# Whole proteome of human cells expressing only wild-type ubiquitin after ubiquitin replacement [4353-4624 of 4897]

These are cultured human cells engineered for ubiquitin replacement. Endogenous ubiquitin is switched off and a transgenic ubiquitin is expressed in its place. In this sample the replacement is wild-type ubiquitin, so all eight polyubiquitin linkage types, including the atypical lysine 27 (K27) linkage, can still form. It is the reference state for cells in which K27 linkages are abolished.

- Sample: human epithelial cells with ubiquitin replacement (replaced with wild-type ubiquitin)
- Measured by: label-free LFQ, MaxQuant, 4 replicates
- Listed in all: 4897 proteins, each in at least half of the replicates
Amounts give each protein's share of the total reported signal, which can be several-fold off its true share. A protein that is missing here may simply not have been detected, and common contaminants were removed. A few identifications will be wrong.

| rank | symbol | accession | protein | amount (ppm) | found in |
| --- | --- | --- | --- | --- | --- |
| 4353 | BUB1 | O43683 | Mitotic checkpoint serine/threonine-protein kinase BUB1 | 4.1 | 4/4 |
| 4354 | AGPAT2 | O15120 | 1-acyl-sn-glycerol-3-phosphate acyltransferase beta | 4.1 | 4/4 |
| 4355 | MICAL3 | Q7RTP6 | [F-actin]-monooxygenase MICAL3 | 4.1 | 4/4 |
| 4356 | CDH4 | P55283 | Cadherin-4 | 4.1 | 4/4 |
| 4357 | PARP12 | Q9H0J9 | Protein mono-ADP-ribosyltransferase PARP12 | 4.1 | 4/4 |
| 4358 | TWSG1 | Q9GZX9 | Twisted gastrulation protein homolog 1 | 4.1 | 4/4 |
| 4359 | OTULIN | Q96BN8 | Ubiquitin thioesterase otulin | 4 | 4/4 |
| 4360 | GAN | Q9H2C0 | Gigaxonin | 4 | 4/4 |
| 4361 | MYO9B | Q13459 | Unconventional myosin-IXb | 4 | 4/4 |
| 4362 | IKBKG | Q9Y6K9 | NF-kappa-B essential modulator | 4 | 4/4 |
| 4363 | INTS12 | Q96CB8 | Integrator complex subunit 12 | 4 | 4/4 |
| 4364 | GPS2 | Q13227 | G protein pathway suppressor 2 | 4 | 4/4 |
| 4365 | NEK9 | Q8TD19 | Serine/threonine-protein kinase Nek9 | 4 | 4/4 |
| 4366 | CLASRP | Q8N2M8 | CLK4-associating serine/arginine rich protein | 4 | 4/4 |
| 4367 | PTOV1 | Q86YD1 | Prostate tumor-overexpressed gene 1 protein | 4 | 4/4 |
| 4368 | USP33 | Q8TEY7 | Ubiquitin carboxyl-terminal hydrolase 33 | 4 | 4/4 |
| 4369 | KDM3A | Q9Y4C1 | Lysine-specific demethylase 3A | 4 | 4/4 |
| 4370 | DLGAP4 | Q9Y2H0 | Disks large-associated protein 4 | 4 | 4/4 |
| 4371 | TAF6L | Q9Y6J9 | TAF6-like RNA polymerase II p300/CBP-associated factor-associated factor 65 kDa subunit 6L | 4 | 4/4 |
| 4372 | PLEKHO2 | Q8TD55 | Pleckstrin homology domain-containing family O member 2 | 4 | 4/4 |
| 4373 | ZCCHC3 | Q9NUD5 | Zinc finger CCHC domain-containing protein 3 | 4 | 3/4 |
| 4374 | ZNF346 | Q9UL40 | Zinc finger protein 346 | 4 | 4/4 |
| 4375 | RASSF7 | Q02833 | Ras association domain-containing protein 7 | 4 | 4/4 |
| 4376 | CCNL1 | Q9UK58 | Cyclin-L1 | 4 | 4/4 |
| 4377 | SERPINB1 | P30740 | Leukocyte elastase inhibitor | 4 | 4/4 |
| 4378 | ETFDH | Q16134 | Electron transfer flavoprotein-ubiquinone oxidoreductase, mitochondrial | 4 | 4/4 |
| 4379 | HDAC7 | Q8WUI4 | Histone deacetylase 7 | 3.9 | 4/4 |
| 4380 | TP53BP2 | Q13625 | Apoptosis-stimulating of p53 protein 2 | 3.9 | 4/4 |
| 4381 | KDM4A | O75164 | Lysine-specific demethylase 4A | 3.9 | 4/4 |
| 4382 | HLA-C | P10321 | HLA class I histocompatibility antigen, C alpha chain | 3.9 | 4/4 |
| 4383 | VGF | O15240 | Neurosecretory protein VGF | 3.9 | 4/4 |
| 4384 | VTI1A | Q96AJ9 | Vesicle transport through interaction with t-SNAREs homolog 1A | 3.9 | 4/4 |
| 4385 | MAPK3 | P27361 | Mitogen-activated protein kinase 3 | 3.9 | 3/4 |
| 4386 | SVIP/CCDC194 | Q8NHG7 | Small VCP/p97-interacting protein | 3.9 | 4/4 |
| 4387 | SLC67A1 | Q96BI1 | Solute carrier family 67 member A1 | 3.9 | 4/4 |
| 4388 | GBE1 | Q04446 | 1,4-alpha-glucan-branching enzyme | 3.9 | 4/4 |
| 4389 | STAM2 | O75886 | Signal transducing adapter molecule 2 | 3.9 | 4/4 |
| 4390 | FAM241A | Q8N8J7 | Uncharacterized protein FAM241A | 3.9 | 4/4 |
| 4391 | CTU2 | Q2VPK5 | Cytoplasmic tRNA 2-thiolation protein 2 | 3.9 | 4/4 |
| 4392 | SERPINE1 | P05121 | Plasminogen activator inhibitor 1 | 3.9 | 4/4 |
| 4393 | FBXO7 | Q9Y3I1 | F-box only protein 7 | 3.9 | 4/4 |
| 4394 | ITPRIP | Q8IWB1 | Inositol 1,4,5-trisphosphate receptor-interacting protein | 3.9 | 4/4 |
| 4395 | FAH | P16930 | Fumarylacetoacetase | 3.9 | 4/4 |
| 4396 | NBEAL2 | Q6ZNJ1 | Neurobeachin-like protein 2 | 3.9 | 4/4 |
| 4397 | JADE3 | Q92613 | Protein Jade-3 | 3.9 | 4/4 |
| 4398 | TSC22D1 | Q15714 | TSC22 domain family protein 1 | 3.9 | 4/4 |
| 4399 | VPS13A | Q96RL7 | Intermembrane lipid transfer protein VPS13A | 3.9 | 4/4 |
| 4400 | PPFIA1 | Q13136 | Liprin-alpha-1 | 3.8 | 4/4 |
| 4401 | ADAMTS5 | Q9UNA0 | A disintegrin and metalloproteinase with thrombospondin motifs 5 | 3.8 | 2/4 |
| 4402 | CASP7 | P55210 | Caspase-7 | 3.8 | 4/4 |
| 4403 | DCAKD | Q8WVC6 | Dephospho-CoA kinase domain-containing protein | 3.8 | 4/4 |
| 4404 | MED11 | Q9P086 | Mediator of RNA polymerase II transcription subunit 11 | 3.8 | 4/4 |
| 4405 | COG3 | Q96JB2 | Conserved oligomeric Golgi complex subunit 3 | 3.8 | 4/4 |
| 4406 | MAGED1 | Q9Y5V3 | Melanoma-associated antigen D1 | 3.8 | 4/4 |
| 4407 | MEAF6 | Q9HAF1 | Chromatin modification-related protein MEAF6 | 3.8 | 4/4 |
| 4408 | ANKRD28 | O15084 | Serine/threonine-protein phosphatase 6 regulatory ankyrin repeat subunit A | 3.8 | 4/4 |
| 4409 | SUDS3 | Q9H7L9 | Sin3 histone deacetylase corepressor complex component SDS3 | 3.8 | 4/4 |
| 4410 | ZNF573/ZNF433/ZNF709/… | Q86YE8 | Zinc finger protein 573 | 3.8 | 4/4 |
| 4411 | UBE2R2 | Q712K3 | Ubiquitin-conjugating enzyme E2 R2 | 3.8 | 2/4 |
| 4412 | PHF8 | Q9UPP1 | Histone lysine demethylase PHF8 | 3.8 | 4/4 |
| 4413 | KNTC1 | P50748 | Kinetochore-associated protein 1 | 3.8 | 4/4 |
| 4414 | ELP5 | Q8TE02 | Elongator complex protein 5 | 3.8 | 4/4 |
| 4415 | DHFR | P00374 | Dihydrofolate reductase | 3.8 | 4/4 |
| 4416 | SP1 | P08047 | Transcription factor Sp1 | 3.8 | 4/4 |
| 4417 | TRPM4 | Q8TD43 | Transient receptor potential cation channel subfamily M member 4 | 3.8 | 4/4 |
| 4418 | TOLLIP | Q9H0E2 | Toll-interacting protein | 3.8 | 4/4 |
| 4419 | SKA1 | Q96BD8 | SKA complex subunit 1 | 3.7 | 4/4 |
| 4420 | IP6K1 | Q92551 | Inositol hexakisphosphate kinase 1 | 3.7 | 4/4 |
| 4421 | RGS10 | O43665 | Regulator of G-protein signaling 10 | 3.7 | 4/4 |
| 4422 | RABIF | P47224 | Guanine nucleotide exchange factor MSS4 | 3.7 | 4/4 |
| 4423 | ARVCF | O00192 | Splicing regulator ARVCF | 3.7 | 4/4 |
| 4424 | MBD2 | Q9UBB5 | Methyl-CpG-binding domain protein 2 | 3.7 | 4/4 |
| 4425 | OBSL1 | O75147 | Obscurin-like protein 1 | 3.7 | 4/4 |
| 4426 | RELB | Q01201 | Transcription factor RelB | 3.7 | 4/4 |
| 4427 | BSDC1 | Q9NW68 | BSD domain-containing protein 1 | 3.7 | 4/4 |
| 4428 | NUDT16L1 | Q9BRJ7 | Tudor-interacting repair regulator protein | 3.7 | 4/4 |
| 4429 | P3H4 | Q92791 | Endoplasmic reticulum protein SC65 | 3.7 | 4/4 |
| 4430 | OARD1 | Q9Y530 | ADP-ribose glycohydrolase OARD1 | 3.7 | 4/4 |
| 4431 | VAT1L | Q9HCJ6 | Synaptic vesicle membrane protein VAT-1 homolog-like | 3.7 | 4/4 |
| 4432 | ARHGAP5 | Q13017 | Rho GTPase-activating protein 5 | 3.7 | 4/4 |
| 4433 | C9orf85 | Q96MD7 | Uncharacterized protein C9orf85 | 3.7 | 4/4 |
| 4434 | CCNT2 | O60583 | Cyclin-T2 | 3.7 | 4/4 |
| 4435 | ADD3 | Q9UEY8 | Gamma-adducin | 3.7 | 4/4 |
| 4436 | UBL7 | Q96S82 | Ubiquitin-like protein 7 | 3.6 | 4/4 |
| 4437 | DERPC | P0CG12 | Decreased expression in renal and prostate cancer protein | 3.6 | 4/4 |
| 4438 | ST3GAL1 | Q11201 | CMP-N-acetylneuraminate-beta-galactosamide-alpha-2,3-sialyltransferase 1 | 3.6 | 4/4 |
| 4439 | KBTBD4 | Q9NVX7 | Kelch repeat and BTB domain-containing protein 4 | 3.6 | 4/4 |
| 4440 | NUDCD2 | Q8WVJ2 | NudC domain-containing protein 2 | 3.6 | 4/4 |
| 4441 | MCRIP2 | Q9BUT9 | MAPK regulated corepressor interacting protein 2 | 3.6 | 4/4 |
| 4442 | TRIM11 | Q96F44 | E3 ubiquitin-protein ligase TRIM11 | 3.6 | 4/4 |
| 4443 | SYTL4 | Q96C24 | Synaptotagmin-like protein 4 | 3.6 | 3/4 |
| 4444 | ADNP2 | Q6IQ32 | Activity-dependent neuroprotector homeobox protein 2 | 3.6 | 4/4 |
| 4445 | VWA8 | A3KMH1 | von Willebrand factor A domain-containing protein 8 | 3.6 | 4/4 |
| 4446 | SURF1 | Q15526 | Surfeit locus protein 1 | 3.6 | 4/4 |
| 4447 | TSEN54 | Q7Z6J9 | tRNA-splicing endonuclease subunit Sen54 | 3.6 | 4/4 |
| 4448 | CDS2 | O95674 | Phosphatidate cytidylyltransferase 2 | 3.6 | 4/4 |
| 4449 | TKFC | Q3LXA3 | Triokinase/FMN cyclase | 3.5 | 4/4 |
| 4450 | MTG2 | Q9H4K7 | Mitochondrial ribosome-associated GTPase 2 | 3.5 | 4/4 |
| 4451 | SLC39A6 | Q13433 | Zinc transporter ZIP6 | 3.5 | 4/4 |
| 4452 | COQ8A | Q8NI60 | Atypical kinase COQ8A, mitochondrial | 3.5 | 4/4 |
| 4453 | HJURP | Q8NCD3 | Holliday junction recognition protein | 3.5 | 4/4 |
| 4454 | ESRRA/ESRRB | P11474 | Steroid hormone receptor ERR1 | 3.5 | 4/4 |
| 4455 | HEATR6 | Q6AI08 | HEAT repeat-containing protein 6 | 3.5 | 3/4 |
| 4456 | TP53I11 | O14683 | Tumor protein p53-inducible protein 11 | 3.5 | 4/4 |
| 4457 | AP1G2 | O75843 | AP-1 complex subunit gamma-like 2 | 3.5 | 4/4 |
| 4458 | CNPY4 | Q8N129 | Protein canopy homolog 4 | 3.5 | 4/4 |
| 4459 | LIPA | P38571 | Lysosomal acid lipase/cholesteryl ester hydrolase | 3.5 | 3/4 |
| 4460 | NRM | Q8IXM6 | Nurim | 3.5 | 4/4 |
| 4461 | ACYP1 | P07311 | Acylphosphatase-1 | 3.5 | 4/4 |
| 4462 | TINF2 | Q9BSI4 | TERF1-interacting nuclear factor 2 | 3.5 | 4/4 |
| 4463 | PTDSS1 | P48651 | Phosphatidylserine synthase 1 | 3.4 | 4/4 |
| 4464 | SLC35B2 | Q8TB61 | Adenosine 3'-phospho 5'-phosphosulfate transporter 1 | 3.4 | 4/4 |
| 4465 | ABCB8 | Q9NUT2 | Mitochondrial potassium channel ATP-binding subunit | 3.4 | 4/4 |
| 4466 | SRC | P12931 | Proto-oncogene tyrosine-protein kinase Src | 3.4 | 4/4 |
| 4467 | NCAPH2 | Q6IBW4 | Condensin-2 complex subunit H2 | 3.4 | 4/4 |
| 4468 | CENPQ | Q7L2Z9 | Centromere protein Q | 3.4 | 4/4 |
| 4469 | PDXP | Q96GD0 | Chronophin | 3.4 | 4/4 |
| 4470 | DCAF12 | Q5T6F0 | DDB1- and CUL4-associated factor 12 | 3.4 | 4/4 |
| 4471 | IRGQ | Q8WZA9 | Immunity-related GTPase family Q protein | 3.4 | 4/4 |
| 4472 | MED31 | Q9Y3C7 | Mediator of RNA polymerase II transcription subunit 31 | 3.4 | 4/4 |
| 4473 | TP53RK | Q96S44 | EKC/KEOPS complex subunit TP53RK | 3.4 | 4/4 |
| 4474 | LRRC8C | Q8TDW0 | Volume-regulated anion channel subunit LRRC8C | 3.4 | 4/4 |
| 4475 | PDK2 | Q15119 | [Pyruvate dehydrogenase (acetyl-transferring)] kinase isozyme 2, mitochondrial | 3.4 | 4/4 |
| 4476 | KATNA1 | O75449 | Katanin p60 ATPase-containing subunit A1 | 3.4 | 4/4 |
| 4477 | AFG2B | Q9BVQ7 | ATPase family gene 2 protein homolog B | 3.4 | 4/4 |
| 4478 | ERF | P50548 | ETS domain-containing transcription factor ERF | 3.4 | 4/4 |
| 4479 | TUFT1 | Q9NNX1 | Tuftelin | 3.3 | 4/4 |
| 4480 | C1orf174 | Q8IYL3 | UPF0688 protein C1orf174 | 3.3 | 4/4 |
| 4481 | YEATS4 | O95619 | YEATS domain-containing protein 4 | 3.3 | 3/4 |
| 4482 | MED25 | Q71SY5 | Mediator of RNA polymerase II transcription subunit 25 | 3.3 | 4/4 |
| 4483 | C5orf24 | Q7Z6I8 | UPF0461 protein C5orf24 | 3.3 | 4/4 |
| 4484 | TUBA4A | P68366 | Tubulin alpha-4A chain | 3.3 | 4/4 |
| 4485 | TMEM161A | Q9NX61 | Transmembrane protein 161A | 3.3 | 4/4 |
| 4486 | RNF216 | Q9NWF9 | E3 ubiquitin-protein ligase RNF216 | 3.3 | 4/4 |
| 4487 | NECTIN3 | Q9NQS3 | Nectin-3 | 3.3 | 4/4 |
| 4488 | RNGTT | O60942 | mRNA-capping enzyme | 3.3 | 4/4 |
| 4489 | ATAD3B | Q5T9A4 | ATPase family AAA domain-containing protein 3B | 3.3 | 4/4 |
| 4490 | FSD1 | Q9BTV5 | Fibronectin type III and SPRY domain-containing protein 1 | 3.3 | 4/4 |
| 4491 | COL4A2 | P08572 | Collagen alpha-2(IV) chain | 3.3 | 4/4 |
| 4492 | ARHGEF7 | Q14155 | Rho guanine nucleotide exchange factor 7 | 3.3 | 4/4 |
| 4493 | EXOG | Q9Y2C4 | Nuclease EXOG, mitochondrial | 3.3 | 4/4 |
| 4494 | ABR/BCR | Q12979 | Active breakpoint cluster region-related protein | 3.3 | 4/4 |
| 4495 | ALKBH1 | Q13686 | Nucleic acid dioxygenase ALKBH1 | 3.2 | 4/4 |
| 4496 | KIF1B/KIF1C | O60333 | Kinesin-like protein KIF1B | 3.2 | 4/4 |
| 4497 | PIEZO1 | Q92508 | Piezo-type mechanosensitive ion channel component 1 | 3.2 | 4/4 |
| 4498 | ZHX1 | Q9UKY1 | Zinc fingers and homeoboxes protein 1 | 3.2 | 4/4 |
| 4499 | EOGT | Q5NDL2 | EGF domain-specific O-linked N-acetylglucosamine transferase | 3.2 | 4/4 |
| 4500 | DUSP12 | Q9UNI6 | Dual specificity protein phosphatase 12 | 3.2 | 4/4 |
| 4501 | NR3C1 | P04150 | Glucocorticoid receptor | 3.2 | 4/4 |
| 4502 | GNAI1 | P63096 | Guanine nucleotide-binding protein G(i) subunit alpha-1 | 3.2 | 4/4 |
| 4503 | UBE3C | Q15386 | Ubiquitin-protein ligase E3C | 3.2 | 4/4 |
| 4504 | CYBC1 | Q9BQA9 | Cytochrome b-245 chaperone 1 | 3.2 | 4/4 |
| 4505 | GLIPR1 | P48060 | Glioma pathogenesis-related protein 1 | 3.2 | 4/4 |
| 4506 | LIN54 | Q6MZP7 | Protein lin-54 homolog | 3.2 | 4/4 |
| 4507 | NUDT15 | Q9NV35 | Nucleotide triphosphate diphosphatase NUDT15 | 3.2 | 4/4 |
| 4508 | CEP43 | O95684 | Centrosomal protein 43 | 3.2 | 4/4 |
| 4509 | TMEM87B | Q96K49 | Transmembrane protein 87B | 3.2 | 4/4 |
| 4510 | EFL1 | Q7Z2Z2 | Elongation factor-like GTPase 1 | 3.2 | 4/4 |
| 4511 | HOMER3/HOMER2/HOMER1 | Q9NSC5 | Homer protein homolog 3 | 3.2 | 4/4 |
| 4512 | LGALSL | Q3ZCW2 | Galectin-related protein | 3.1 | 4/4 |
| 4513 | SIL1 | Q9H173 | Nucleotide exchange factor SIL1 | 3.1 | 4/4 |
| 4514 | CEP135 | Q66GS9 | Centrosomal protein of 135 kDa | 3.1 | 4/4 |
| 4515 | TRPC4AP | Q8TEL6 | Short transient receptor potential channel 4-associated protein | 3.1 | 4/4 |
| 4516 | SEC24A | O95486 | Protein transport protein Sec24A | 3.1 | 4/4 |
| 4517 | VPS33B | Q9H267 | Vacuolar protein sorting-associated protein 33B | 3.1 | 4/4 |
| 4518 | ATXN1L | P0C7T5 | Ataxin-1-like | 3.1 | 4/4 |
| 4519 | TTPAL | Q9BTX7 | Alpha-tocopherol transfer protein-like | 3.1 | 4/4 |
| 4520 | RHOB | P62745 | Rho-related GTP-binding protein RhoB | 3.1 | 4/4 |
| 4521 | FAM107B | Q9H098 | Protein FAM107B | 3.1 | 4/4 |
| 4522 | FADS1 | O60427 | Acyl-CoA (8-3)-desaturase | 3.1 | 3/4 |
| 4523 | KHDC4 | Q7Z7F0 | KH homology domain-containing protein 4 | 3.1 | 4/4 |
| 4524 | CPNE8 | Q86YQ8 | Copine-8 | 3.1 | 4/4 |
| 4525 | SPART | Q8N0X7 | Spartin | 3.1 | 4/4 |
| 4526 | MXRA7 | Q6ZR64 | HBV PreS1-transactivated protein 1 | 3.1 | 4/4 |
| 4527 | UNC119 | Q13432 | Protein unc-119 homolog A | 3.1 | 4/4 |
| 4528 | CCND2 | P30279 | G1/S-specific cyclin-D2 | 3.1 | 4/4 |
| 4529 | SMIM20 | Q8N5G0 | Small integral membrane protein 20 | 3.1 | 4/4 |
| 4530 | CENPU | Q71F23 | Centromere protein U | 3.1 | 4/4 |
| 4531 | C5orf22 | Q49AR2 | UPF0489 protein C5orf22 | 3.1 | 4/4 |
| 4532 | STAMBPL1 | Q96FJ0 | AMSH-like protease | 3.1 | 4/4 |
| 4533 | MBD1 | Q9UIS9 | Methyl-CpG-binding domain protein 1 | 3.1 | 4/4 |
| 4534 | ZKSCAN1 | P17029 | Zinc finger protein with KRAB and SCAN domains 1 | 3.1 | 4/4 |
| 4535 | TIPIN | Q9BVW5 | TIMELESS-interacting protein | 3.1 | 4/4 |
| 4536 | STX6 | O43752 | Syntaxin-6 | 3.1 | 4/4 |
| 4537 | PARD6B | Q9BYG5 | Partitioning defective 6 homolog beta | 3 | 4/4 |
| 4538 | FOSL2 | P15408 | Fos-related antigen 2 | 3 | 4/4 |
| 4539 | GALNT1 | Q10472 | Polypeptide N-acetylgalactosaminyltransferase 1 | 3 | 4/4 |
| 4540 | SPRYD7 | Q5W111 | SPRY domain-containing protein 7 | 3 | 4/4 |
| 4541 | CYTH3 | O43739 | Cytohesin-3 | 3 | 4/4 |
| 4542 | SEC62 | Q99442 | Translocation protein SEC62 | 3 | 4/4 |
| 4543 | LCMT1 | Q9UIC8 | Leucine carboxyl methyltransferase 1 | 3 | 4/4 |
| 4544 | UBAC2 | Q8NBM4 | Ubiquitin-associated domain-containing protein 2 | 3 | 4/4 |
| 4545 | AIDA | Q96BJ3 | Axin interactor, dorsalization-associated protein | 3 | 4/4 |
| 4546 | BEND3 | Q5T5X7 | BEN domain-containing protein 3 | 3 | 4/4 |
| 4547 | HIF1AN | Q9NWT6 | Hypoxia-inducible factor 1-alpha inhibitor | 3 | 4/4 |
| 4548 | STARD7 | Q9NQZ5 | StAR-related lipid transfer protein 7, mitochondrial | 3 | 4/4 |
| 4549 | PIGO | Q8TEQ8 | GPI ethanolamine phosphate transferase 3, catalytic subunit | 3 | 4/4 |
| 4550 | COQ3 | Q9NZJ6 | Ubiquinone biosynthesis O-methyltransferase, mitochondrial | 3 | 4/4 |
| 4551 | PWWP2A | Q96N64 | PWWP domain-containing protein 2A | 3 | 4/4 |
| 4552 | PTPN14 | Q15678 | Tyrosine-protein phosphatase non-receptor type 14 | 3 | 4/4 |
| 4553 | PSMG1 | O95456 | Proteasome assembly chaperone 1 | 3 | 4/4 |
| 4554 | BIN1 | O00499 | Myc box-dependent-interacting protein 1 | 3 | 4/4 |
| 4555 | BRPF1 | P55201 | Peregrin | 3 | 3/4 |
| 4556 | MAFG | O15525 | Transcription factor MafG | 3 | 4/4 |
| 4557 | SVIL | O95425 | Supervillin | 2.9 | 4/4 |
| 4558 | TOPORS | Q9NS56 | E3 ubiquitin-protein ligase Topors | 2.9 | 4/4 |
| 4559 | MSRA | Q9UJ68 | Mitochondrial peptide methionine sulfoxide reductase | 2.9 | 4/4 |
| 4560 | COL6A2 | P12110 | Collagen alpha-2(VI) chain | 2.9 | 3/4 |
| 4561 | RASAL2 | Q9UJF2 | Ras GTPase-activating protein nGAP | 2.9 | 4/4 |
| 4562 | TRAPPC1 | Q9Y5R8 | Trafficking protein particle complex subunit 1 | 2.9 | 4/4 |
| 4563 | SCML2 | Q9UQR0 | Sex comb on midleg-like protein 2 | 2.9 | 4/4 |
| 4564 | HERC2 | O95714 | E3 ubiquitin-protein ligase HERC2 | 2.9 | 4/4 |
| 4565 | SMARCA2 | P51531 | SWI/SNF-related matrix-associated actin-dependent regulator of chromatin subfamily A member 2 | 2.9 | 4/4 |
| 4566 | TSPYL1 | Q9H0U9 | Testis-specific Y-encoded-like protein 1 | 2.9 | 3/4 |
| 4567 | EPS8 | Q12929 | Epidermal growth factor receptor kinase substrate 8 | 2.9 | 4/4 |
| 4568 | CLEC2B | Q92478 | C-type lectin domain family 2 member B | 2.9 | 4/4 |
| 4569 | GALC | P54803 | Galactocerebrosidase | 2.9 | 4/4 |
| 4570 | IFT27 | Q9BW83 | Intraflagellar transport protein 27 homolog | 2.9 | 4/4 |
| 4571 | DHX57 | Q6P158 | Putative ATP-dependent RNA helicase DHX57 | 2.9 | 4/4 |
| 4572 | CLIP2 | Q9UDT6 | CAP-Gly domain-containing linker protein 2 | 2.9 | 4/4 |
| 4573 | DPH2 | Q9BQC3 | 2-(3-amino-3-carboxypropyl)histidine synthase subunit 2 | 2.8 | 4/4 |
| 4574 | TAF8 | Q7Z7C8 | Transcription initiation factor TFIID subunit 8 | 2.8 | 3/4 |
| 4575 | PCCA | P05165 | Propionyl-CoA carboxylase alpha chain, mitochondrial | 2.8 | 4/4 |
| 4576 | ULBP3 | Q9BZM4 | UL16-binding protein 3 | 2.8 | 4/4 |
| 4577 | DMAC2L | Q99766 | ATP synthase subunit s, mitochondrial | 2.8 | 4/4 |
| 4578 | NDUFAF5 | Q5TEU4 | Arginine-hydroxylase NDUFAF5, mitochondrial | 2.8 | 4/4 |
| 4579 | KCT2 | Q8NC54 | Keratinocyte-associated transmembrane protein 2 | 2.8 | 4/4 |
| 4580 | DIAPH2 | O60879 | Protein diaphanous homolog 2 | 2.8 | 4/4 |
| 4581 | ZCCHC9 | Q8N567 | Zinc finger CCHC domain-containing protein 9 | 2.8 | 4/4 |
| 4582 | POLR3B | Q9NW08 | DNA-directed RNA polymerase III subunit RPC2 | 2.8 | 4/4 |
| 4583 | USE1 | Q9NZ43 | Vesicle transport protein USE1 | 2.8 | 4/4 |
| 4584 | DTX2 | Q86UW9 | Probable E3 ubiquitin-protein ligase DTX2 | 2.8 | 4/4 |
| 4585 | PEX13 | Q92968 | Peroxisomal membrane protein PEX13 | 2.8 | 4/4 |
| 4586 | TASOR2 | Q5VWN6 | Protein TASOR 2 | 2.8 | 4/4 |
| 4587 | EPN1 | Q9Y6I3 | Epsin-1 | 2.8 | 3/4 |
| 4588 | FASTKD3 | Q14CZ7 | FAST kinase domain-containing protein 3, mitochondrial | 2.8 | 4/4 |
| 4589 | MAGEA12 | P43365 | Melanoma-associated antigen 12 | 2.8 | 4/4 |
| 4590 | RAC2 | P15153 | Ras-related C3 botulinum toxin substrate 2 | 2.8 | 4/4 |
| 4591 | CHURC1 | Q8WUH1 | Protein Churchill | 2.7 | 4/4 |
| 4592 | SIRT1 | Q96EB6 | NAD-dependent protein deacetylase sirtuin-1 | 2.7 | 4/4 |
| 4593 | NUDT8 | Q8WV74 | Mitochondrial coenzyme A diphosphatase NUDT8 | 2.7 | 4/4 |
| 4594 | BET1L | Q9NYM9 | BET1-like protein | 2.7 | 4/4 |
| 4595 | RAB33B | Q9H082 | Ras-related protein Rab-33B | 2.7 | 4/4 |
| 4596 | OGDHL | Q9ULD0 | 2-oxoglutarate dehydrogenase-like, mitochondrial | 2.7 | 4/4 |
| 4597 | CXXC1 | Q9P0U4 | CXXC-type zinc finger protein 1 | 2.7 | 4/4 |
| 4598 | ATPAF2 | Q8N5M1 | ATP synthase mitochondrial F1 complex assembly factor 2 | 2.7 | 4/4 |
| 4599 | MGST1 | P10620 | Microsomal glutathione S-transferase 1 | 2.7 | 4/4 |
| 4600 | TXNDC15 | Q96J42 | Thioredoxin domain-containing protein 15 | 2.7 | 3/4 |
| 4601 | ZWILCH | Q9H900 | Protein zwilch homolog | 2.7 | 4/4 |
| 4602 | CLMN | Q96JQ2 | Calmin | 2.7 | 3/4 |
| 4603 | TSEN2 | Q8NCE0 | tRNA-splicing endonuclease subunit Sen2 | 2.7 | 4/4 |
| 4604 | RASA3 | Q14644 | Ras GTPase-activating protein 3 | 2.7 | 4/4 |
| 4605 | SMAP2 | Q8WU79 | Stromal membrane-associated protein 2 | 2.7 | 4/4 |
| 4606 | L1RE1 | Q9UN81 | LINE-1 retrotransposable element ORF1 protein | 2.7 | 4/4 |
| 4607 | TRAPPC2L | Q9UL33 | Trafficking protein particle complex subunit 2-like protein | 2.7 | 4/4 |
| 4608 | ISCA1 | Q9BUE6 | Iron-sulfur cluster assembly 1 homolog, mitochondrial | 2.7 | 4/4 |
| 4609 | ZFC3H1 | O60293 | Zinc finger C3H1 domain-containing protein | 2.7 | 4/4 |
| 4610 | DHX35 | Q9H5Z1 | Probable ATP-dependent RNA helicase DHX35 | 2.6 | 4/4 |
| 4611 | CHD7/CHD9 | Q9P2D1 | Chromodomain-helicase-DNA-binding protein 7 | 2.6 | 4/4 |
| 4612 | SESN2 | P58004 | Sestrin-2 | 2.6 | 4/4 |
| 4613 | SAV1 | Q9H4B6 | Protein salvador homolog 1 | 2.6 | 4/4 |
| 4614 | SGSH | P51688 | N-sulphoglucosamine sulphohydrolase | 2.6 | 4/4 |
| 4615 | RABGEF1 | Q9UJ41 | Rab5 GDP/GTP exchange factor | 2.6 | 4/4 |
| 4616 | KYAT1 | Q16773 | Kynurenine--oxoglutarate transaminase 1 | 2.6 | 4/4 |
| 4617 | AFAP1L1 | Q8TED9 | Actin filament-associated protein 1-like 1 | 2.6 | 4/4 |
| 4618 | GGPS1 | O95749 | Geranylgeranyl pyrophosphate synthase | 2.6 | 4/4 |
| 4619 | HUS1 | O60921 | Checkpoint protein HUS1 | 2.6 | 4/4 |
| 4620 | FGF1 | P05230 | Fibroblast growth factor 1 | 2.6 | 4/4 |
| 4621 | THADA | Q6YHU6 | tRNA (32-2'-O)-methyltransferase regulator THADA | 2.6 | 4/4 |
| 4622 | MECP2 | P51608 | Methyl-CpG-binding protein 2 | 2.6 | 4/4 |
| 4623 | STK24 | Q9Y6E0 | Serine/threonine-protein kinase 24 | 2.6 | 4/4 |
| 4624 | DCAF8L2 | P0C7V8 | DDB1- and CUL4-associated factor 8-like protein 2 | 2.6 | 4/4 |